== RAD50 DNA repair protein RAD50 in Homo sapiens [Q92878] (entries 1 to 227 of 909) ==

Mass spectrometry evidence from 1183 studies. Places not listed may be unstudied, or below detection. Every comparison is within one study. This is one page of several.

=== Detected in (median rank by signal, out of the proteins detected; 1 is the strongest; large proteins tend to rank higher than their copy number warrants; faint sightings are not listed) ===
  embryoid bodies; rank 81 of 7200 (1 study)
  RC-K8 cells; rank 93 of 7800 (1 study)
  giant cell tumor of bone cells; rank 94 of 7000 (1 study)
  OCI-Ly1 cells; rank 110 of 7900 (1 study)
  MCF7 and T47D cells; rank 110 of 7400 (1 study)
  NCI-H929 cells; rank 120 of 8500 (1 study)
  cervical squamous cell carcinoma cells; rank 140 of 6300 (1 study)
  HaCaT cells (Homo sapiens with Human alphaherpesvirus 1); rank 150 of 5800 (1 study)
  foreskin fibroblasts; rank 170 of 7200 (1 study)
  osteosarcoma cells; rank 190 of 7100 (1 study)
  JJN-3 cells; rank 210 of 8400 (1 study)
  NCI-H1568 cells; rank 230 of 7200 (1 study)
  mesangial cells; rank 230 of 6800 (1 study)
  iPSC-derived retinal pigment epithelium; rank 240 of 7600 (1 study)
  MEL202 R625G-DEG cells; rank 240 of 7900 (1 study)
  1BR3-hTERT cells; rank 240 of 7400 (1 study)
  N/TERT-1 keratinocytes; rank 230 of 6900 (1 study)
  CD34+ hematopoietic stem/progenitor cells; rank 240 of 7000 (1 study)
  A549-hACE2 cells (Homo sapiens with Severe acute respiratory syndrome coronavirus 2); rank 240 of 6700 (1 study)
  A549-hACE2 cells; rank 240 of 6700 (1 study)
  lymph node; rank 140 of 2000 (1 study)
  NALM-6 cells; rank 270 of 8100 (1 study)
  fibroblasts (Homo sapiens with Human betaherpesvirus 5); rank 260 of 6900 (1 study)
  HFFF-TERT fibroblasts (Homo sapiens with Human betaherpesvirus 5); rank 260 of 7000 (2 studies, 210 to 310)
  HFFF2 cells (Homo sapiens with Human betaherpesvirus 5); rank 260 of 6800 (1 study)
  iPSC-derived neural cells; rank 280 of 8300 (1 study)
  urothelial cells; rank 270 of 7500 (1 study)
  urothelial cells (Homo sapiens with BK polyomavirus); rank 270 of 7500 (1 study)
  iPSC-derived neuronal cells; rank 290 of 7600 (1 study)
  cancer cell lines; rank 270 of 6900 (2 studies, 250 to 300)
  fibroblasts (Homo sapiens with Murine respirovirus); rank 290 of 7300 (1 study)
  peripheral blood mononuclear cells; rank 270 of 6100 (4 studies, 240 to 2500)
  TEX cells; rank 290 of 6800 (1 study)
  synovial membrane; rank 300 of 7000 (1 study)
  stem cell-derived cerebral organoids; rank 270 of 5600 (1 study)
  bone marrow mesenchymal stem cells; rank 280 of 5500 (2 studies)
  osteoblasts; rank 320 of 7100 (1 study)
  pleura; rank 290 of 5500 (1 study)
  renal proximal tubular epithelial cells; rank 340 of 7500 (1 study)
  mammary epithelial and breast cancer cell lines; rank 270 of 4300 (1 study)
  Ewing sarcoma xenograft tumors (Homo sapiens with Mus musculus); rank 310 of 5600 (1 study)
  luminal progenitor cells; rank 310 of 5800 (1 study)
  Caco-2 cells (Homo sapiens with Severe acute respiratory syndrome coronavirus 2); rank 300 of 5100 (4 studies, 260 to 520)
  BT-549 cells; rank 320 of 5900 (4 studies, 190 to 1300)
  renal proximal tubular epithelial cells (Homo sapiens with BK polyomavirus); rank 360 of 7500 (1 study)
  293T cells (Homo sapiens with Severe acute respiratory syndrome coronavirus 2); rank 370 of 7600 (1 study)
  peripheral blood leukocytes; rank 270 of 4100 (1 study)
  LS1034 cells; rank 390 of 7900 (1 study)
  H460 cells; rank 360 of 6500 (1 study)
  cultured breast cell line; rank 370 of 6900 (1 study)
  midbrain organoids; rank 370 of 6300 (1 study)
  pericytes; rank 380 of 6500 (1 study)
  SU.86.86 cells; rank 420 of 7900 (1 study)
  pericytes (Homo sapiens with Severe acute respiratory syndrome coronavirus 2); rank 380 of 6500 (1 study)
  tumor; rank 370 of 6200 (1 study)
  retinal pigment epithelium; rank 400 of 7100 (1 study)
  nasal mucosa; rank 300 of 4000 (1 study)
  pericytes (Homo sapiens with Human immunodeficiency virus 1 with Severe acute respiratory syndrome coronavirus 2); rank 390 of 6500 (1 study)
  Mast97 cells; rank 460 of 8700 (1 study)
  HLE-B3 cells; rank 340 of 4600 (1 study)
  MAST109 cells; rank 470 of 8700 (1 study)
  KCNR cells; rank 470 of 8700 (1 study)
  fibroblasts (Homo sapiens with human cytomegalovirus); rank 420 of 6600 (1 study)
  CHME3 cells; rank 320 of 3800 (1 study)
  Expi293F cells; rank 300 of 3400 (1 study)
  A549 cells (Homo sapiens with Simian adenovirus Y25 with Severe acute respiratory syndrome coronavirus 2); rank 420 of 6400 (1 study)
  ovarian clear cell carcinoma cells; rank 420 of 6100 (1 study)
  3D bone model; rank 310 of 3300 (1 study)
  Hs 578T cells; rank 410 of 5600 (2 studies, 270 to 540)
  NCM460 cells; rank 200 of 1300 (1 study)
  ML-2 cells; rank 420 of 5800 (1 study)
  valve interstitial cells; rank 490 of 7600 (1 study)
  kidney tubular epithelial cells; rank 540 of 9200 (1 study)
  lymphoblastoid cells; rank 340 of 3600 (2 studies, 230 to 460)
  SNU-423 cells; rank 480 of 6600 (1 study)
  Calu-3 cells (Homo sapiens with Severe acute respiratory syndrome coronavirus 2); rank 510 of 7400 (3 studies, 250 to 2500)
  HBLAK cells; rank 300 of 2400 (1 study)
  Huh7 cells (Homo sapiens with MERS coronavirus); rank 500 of 6900 (1 study)
  KBM-7 cells; rank 530 of 7500 (1 study)
  A-498 cells; rank 520 of 7400 (1 study)
  Huh7 cells (Homo sapiens with Severe acute respiratory syndrome coronavirus 2); rank 480 of 5900 (2 studies, 390 to 560)
  cultured cancer cells; rank 570 of 8300 (1 study)
  GP2d cells; rank 490 of 6200 (1 study)
  TIG-3 cells; rank 520 of 6700 (1 study)
  esophageal epithelium; rank 320 of 2500 (1 study)
  Flp-In T-REx 293 cells; rank 580 of 8300 (1 study)
  SK-N-BE(2) cells (Homo sapiens with Human alphaherpesvirus 3); rank 480 of 5600 (1 study)
  HFFF2 cells; rank 540 of 6700 (1 study)
  KMS-34 cells; rank 450 of 4700 (1 study)
  THP-1 macrophages (Homo sapiens with Vaccinia virus); rank 560 of 7200 (1 study)
  A375R cells; rank 500 of 5600 (1 study)
  SKM-1 cells; rank 520 of 6000 (1 study)
  JeKo-1 cells; rank 500 of 5500 (1 study)
  PNT1A cells; rank 510 of 5300 (1 study)
  HK-2 cells (Homo sapiens with Severe acute respiratory syndrome coronavirus 2); rank 470 of 4300 (1 study)
  pancreatic neuroendocrine neoplasm; rank 600 of 7000 (1 study)
  U1 cells (Homo sapiens with Human immunodeficiency virus 1); rank 580 of 6400 (1 study)
  HFFF-TERT fibroblasts (Homo sapiens with Vaccinia virus); rank 610 of 6900 (2 studies, 320 to 890)
  HFFF-TERT fibroblasts (Homo sapiens with human cytomegalovirus); rank 560 of 5800 (1 study)
  T2 cells; rank 500 of 4700 (1 study)
  BxPC-3 cells; rank 430 of 3300 (3 studies, 430 to 890)
  ME-1 cells; rank 560 of 5800 (1 study)
  Caco-2 cells; rank 540 of 5200 (5 studies, 340 to 1800)
  iPSC-derived cardioids; rank 500 of 4600 (1 study)
  HFFF-TERT fibroblasts; rank 630 of 6900 (2 studies, 310 to 950)
  GAMG cells; rank 640 of 7000 (2 studies, 620 to 660)
  HT-1080 cells; rank 690 of 8200 (3 studies, 590 to 2000)
  Ewing sarcoma cells; rank 660 of 7300 (1 study)
  dermal microvascular endothelial cells; rank 640 of 6700 (2 studies, 530 to 760)
  VL-17A cells; rank 620 of 6100 (1 study)
  MRC-5 cells (Homo sapiens with Simian adenovirus Y25 with Severe acute respiratory syndrome coronavirus 2); rank 610 of 5900 (1 study)
  pancreatic cancer cells; rank 630 of 6300 (3 studies, 500 to 1300)
  acute myeloid leukemia cells; rank 530 of 4300 (1 study)
  Ishikawa cells; rank 660 of 6800 (1 study)
  HCCLM3 cells; rank 620 of 5800 (1 study)
  LM2 cells; rank 700 of 7400 (1 study)
  SD-1 cells; rank 620 of 5700 (1 study)
  UPMD2 cells; rank 460 of 3200 (1 study)
  mesenchymal stem cells; rank 680 of 6900 (2 studies, 430 to 930)
  LNCaP-abl cells; rank 360 of 1900 (1 study)
  skin-derived mast cells; rank 530 of 4100 (1 study)
  differentiated neural progenitor cells; rank 640 of 5900 (1 study)
  COR-L24 cells; rank 770 of 8500 (1 study)
  LNCaP AI cells; rank 690 of 6700 (1 study)
  Kasumi-1 cells; rank 600 of 5000 (2 studies, 280 to 920)
  gastric cancer cell lines; rank 730 of 7500 (1 study)
  peripheral blood leukemia cells; rank 640 of 5600 (3 studies, 550 to 690)
  293T cells; rank 620 of 5400 (2 studies, 380 to 860)
  UPMM3 cells; rank 480 of 3200 (1 study)
  RS4;11 cells; rank 650 of 5800 (1 study)
  peripheral blood AML blasts; rank 640 of 5500 (1 study)
  HMy2.C1R cells; rank 760 of 7700 (1 study)
  Hep3B2.1-7 cells; rank 710 of 6600 (1 study)
  EOL-1 cells; rank 670 of 5900 (1 study)
  AML blasts; rank 670 of 5800 (2 studies)
  TT cells; rank 800 of 8100 (1 study)
  UM-UC-3 cells; rank 570 of 4100 (2 studies, 560 to 580)
  astrocytes (Homo sapiens with Human immunodeficiency virus 1 with Severe acute respiratory syndrome coronavirus 2); rank 660 of 5600 (1 study)
  D283 Med cells; rank 870 of 9600 (1 study)
  C-28/I2 cells; rank 550 of 3800 (1 study)
  SK-N-SH cells (Homo sapiens with Severe acute respiratory syndrome coronavirus 2); rank 610 of 4600 (1 study)
  RPMI-8226 cells; rank 630 of 4900 (3 studies, 250 to 2800)
  MOLT-4 cells; rank 680 of 5600 (2 studies, 560 to 790)
  SW1463 cells; rank 840 of 8600 (1 study)
  iPSC-derived cardiac cells; rank 760 of 6800 (1 study)
  UPMM2 cells; rank 510 of 3000 (1 study)
  SW480 and SW620 cells; rank 570 of 3700 (1 study)
  PLB-985 cells; rank 720 of 5900 (1 study)
  B-ALL cells; rank 400 of 1800 (1 study)
  HEK293T cells (Homo sapiens with Human immunodeficiency virus 1); rank 270 of 800 (1 study)
  astrocytes (Homo sapiens with Severe acute respiratory syndrome coronavirus 2); rank 720 of 5600 (1 study)
  143B cells; rank 650 of 4500 (1 study)
  naive pluripotent stem cells; rank 630 of 4300 (1 study)
  spleen; rank 550 of 3200 (1 study)
  SH-SY5Y cells; rank 820 of 7100 (15 studies, middle half 400 to 1200)
  neuroblastoma cells; rank 600 of 3800 (1 study)
  MD55A3 cells; rank 850 of 7700 (1 study)
  KYSE-270 cells; rank 900 of 8300 (1 study)
  podocytes; rank 520 of 2700 (2 studies, 360 to 680)
  CD4+CCR6+ T cells; rank 720 of 5000 (1 study)
  bladder cancer cell lines; rank 710 of 4900 (1 study)
  PL-21 cells; rank 780 of 5700 (1 study)
  SIG-M5 cells; rank 790 of 5800 (1 study)
  SNU-C5 cells (Homo sapiens with Escherichia coli); rank 1000 of 9100 (1 study)
  liver spheroids; rank 810 of 5900 (1 study)
  SNU-C5 cells; rank 940 of 8000 (1 study)
  Ramos cells; rank 790 of 5500 (4 studies, 66 to 1200)
  SW1990 cells; rank 890 of 7000 (1 study)
  SK-N-BE(2) cells; rank 860 of 6600 (2 studies, 420 to 1300)
  skin tumor; rank 860 of 6500 (1 study)
  iPS cells; rank 620 of 3400 (5 studies, 600 to 1700)
  NB4 cells; rank 760 of 4900 (2 studies, 600 to 910)
  head and neck squamous cell carcinoma tumor; rank 1000 of 9200 (1 study)
  OKF6/TERT1 cells; rank 700 of 4100 (1 study)
  CHP-212 cells; rank 480 of 1900 (1 study)
  T-REx-293 cells; rank 920 of 7100 (2 studies, 780 to 1100)
  colon organoids; rank 640 of 3300 (3 studies, 420 to 1500)
  pancreatic stellate cells; rank 720 of 4200 (1 study)
  OCI-AML2 cells; rank 870 of 6100 (1 study)
  MIA PaCa-2 cells; rank 810 of 5200 (11 studies, middle half 630 to 1200)
  Huh7 cells (Homo sapiens with SARS coronavirus); rank 900 of 6500 (1 study)
  Panc-1 cells; rank 820 of 5300 (9 studies, middle half 650 to 1000)
  H9 embryonic stem cells; rank 760 of 4600 (1 study)
  pancreatic duct-like organoids; rank 820 of 5200 (2 studies, 390 to 1200)
  CD34+ bone marrow cells; rank 730 of 4100 (1 study)
  adipose tissue mast cells; rank 620 of 3000 (1 study)
  cancer-associated fibroblasts; rank 940 of 6700 (2 studies, 450 to 1400)
  SUM159PT cells; rank 870 of 5600 (5 studies, 220 to 2000)
  DKFZ-BT40 cells; rank 870 of 5600 (1 study)
  KM12L4a cells; rank 870 of 5600 (1 study)
  OECM-1 cells; rank 960 of 6700 (1 study)
  OCI-AML5 cells; rank 900 of 5900 (1 study)
  telencephalic organoids; rank 910 of 5900 (1 study)
  VCaP cells; rank 940 of 6300 (2 studies, 460 to 1400)
  iPSC-derived astrocytes (Homo sapiens with JC polyomavirus); rank 1000 of 7600 (1 study)
  HT-29 cells; rank 1000 of 7500 (5 studies, 56 to 1600)
  SF188 cells; rank 640 of 2800 (1 study)
  lymphoma cell lines; rank 1200 of 9100 (1 study)
  testis; rank 760 of 3900 (2 studies, 200 to 1300)
  MDA-MB-468 cells; rank 920 of 5600 (5 studies, 750 to 1400)
  memory T cells; rank 920 of 5500 (1 study)
  low-grade serous ovarian carcinoma cell lines; rank 920 of 5500 (1 study)
  A549 cells (Homo sapiens with Influenza A virus); rank 1000 of 7100 (4 studies, 420 to 1600)
  HEK293T cells (Homo sapiens with Severe acute respiratory syndrome coronavirus 2); rank 900 of 5200 (1 study)
  A549 cells; rank 980 of 6200 (30 studies, middle half 550 to 1600)
  K029A cells; rank 1000 of 6600 (1 study)
  SW1710 cells; rank 630 of 2500 (1 study)
  HPNE cells; rank 880 of 4900 (1 study)
  thymus; rank 690 of 3100 (1 study)
  skin mast cells; rank 680 of 2900 (1 study)
  A549-ACE2 cells (Homo sapiens with Severe acute respiratory syndrome coronavirus 2); rank 950 of 5700 (3 studies, 150 to 1800)
  pancreatic stroma; rank 920 of 5300 (1 study)
  UT-7 cells; rank 970 of 5900 (1 study)
  placenta barrier model; rank 1100 of 7000 (1 study)
  A549-ACE2 cells; rank 960 of 5700 (3 studies, 140 to 1800)
  T-ALL cells; rank 880 of 4800 (2 studies, 370 to 1400)
  NB1 cells; rank 1200 of 8300 (2 studies, 320 to 2000)
  HPAF-II cells; rank 670 of 2700 (3 studies, 420 to 1300)
  A549 cells (Homo sapiens with Influenza B virus); rank 940 of 5300 (1 study)
  myospheres; rank 640 of 2500 (1 study)
  EA.hy926 cells; rank 1200 of 7900 (2 studies, 1100 to 1200)
  mobilized peripheral blood CD34+ cells; rank 1200 of 8300 (1 study)
  induced neurons; rank 1100 of 7600 (3 studies, 540 to 1300)
  ovarian tumor; rank 1100 of 7300 (3 studies, 1000 to 2200)
  MKL-1 cells (Homo sapiens with Merkel cell polyomavirus); rank 830 of 3900 (1 study)
  ARPE-19 cells; rank 1100 of 6600 (2 studies, 270 to 1900)
  pancreatic ductal adenocarcinoma xenograft (Homo sapiens with Mus musculus); rank 710 of 2800 (1 study)